== Homo sapiens WTIP – Wilms tumor protein 1-interacting protein ==

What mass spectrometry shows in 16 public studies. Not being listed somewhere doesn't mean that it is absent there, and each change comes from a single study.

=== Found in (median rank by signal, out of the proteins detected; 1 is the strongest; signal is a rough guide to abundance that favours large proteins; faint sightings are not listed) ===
- cardiac organoids  no. 2200 of 3900 (1 study)
- blastocyst  no. 3000 of 5800 (1 study)
- 2-cell embryo  no. 4000 of 6100 (1 study)
- trophectoderm-like cells  no. 5500 of 8600 (1 study)

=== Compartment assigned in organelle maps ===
- nucleus  U2OS cells

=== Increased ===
- embryoid bodies differentiated from human HS980 embryonic stem cells vs human HS980 embryonic stem cells | embryoid body differentiation vs undifferentiated stem cells | 1.5-fold (n=3)
- human HEK cells with inducible His-tagged SPG7 | doxycycline-induced SPG7 E409Q vs uninduced (DMSO) | 1.6-fold (n=5)
- human HFFF-TERT fibroblasts | MG132 (from 2 h after infection) vs no MG132, in vaccinia virus infection at 12 h | 1.4-fold (n=3)
- human Ff-I01 iPSCs differentiated into hepatocyte-like cells in 2D culture | day 7 of differentiation vs day 0 iPSCs | 1.6-fold (n=3)

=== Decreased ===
- proliferative early-passage human IMR90 lung fibroblasts | Inflachromene (5 days) vs untreated | 3.1-fold (n=3)
- human Ff-I01 iPSCs differentiated into hepatocyte-like cells in 2D culture | day 21 of differentiation vs day 0 iPSCs | 1.9-fold (n=3)
- early-stage non-small cell lung cancer tumours | large cell neuroendocrine carcinoma vs adenocarcinoma | 1.5-fold (n=10)
- human UM-Chor1 chordoma cells expressing Cas9 | TBXT-inhibiting DARPin D4 vs control DARPin E3_5, both with non-targeting sgRNA | 1.9-fold (n=3)

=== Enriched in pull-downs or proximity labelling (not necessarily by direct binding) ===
- GFP-Trap pull-downs from human HEK293 cells overexpressing EGFP-tagged constructs | EGFP-MAST1 truncation mast27 pull-down vs EGFP alone | quantified only in MAST1 trunc 27 (n=3)
- GFP-Trap pull-downs from human HEK293 cells overexpressing EGFP-tagged constructs | EGFP-MAST1 truncation mast116 pull-down vs EGFP alone | quantified only in MAST1 trunc 116 (n=3)
- GFP-Trap pull-downs from human HEK293 cells overexpressing EGFP-tagged constructs | EGFP-MAST1 truncation mast168 pull-down vs EGFP alone | quantified only in MAST1 trunc 168 (n=3)
- anti-FLAG pull-downs from human HEK293T cells | FLAG-SCRIB pull-down vs control pull-down | quantified only in SCRIB bait (n=9)
- anti-His pull-downs from human HEK293T Flp-In T-REx cells after DSP cross-linking and digitonin lysis | AFG3L2 E408Q-His pull-down vs cells without His-tagged bait | 2.8-fold (n=4)

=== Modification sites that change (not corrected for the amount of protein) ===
- S171 phosphorylation (A6NIX2): human cardiac myocytes (HCM) in culture | 10% serum (10 min) vs untreated | 17-fold lower (n=4)
- S171 phosphorylation (A6NIX2): human ML-1 cells | 10% serum (10 min) vs untreated | 2.8-fold lower (n=4)
- S422 phosphorylation (A6NIX2): human ML-1 cells | 10% serum (10 min) vs untreated | 13-fold higher (n=4)
- S96 phosphorylation (A6NIX2): human retinal pigment epithelial cells | USP7 inhibitor (2 h) vs untreated | 1.4-fold lower (n=3)
- S96 phosphorylation (A6NIX2): human retinal pigment epithelial cells | USP7 inhibitor (4 h) vs untreated | 1.7-fold lower (n=2)
- S96 phosphorylation (A6NIX2): human retinal pigment epithelial cells | okadaic acid vs untreated | 1.6-fold lower (n=3)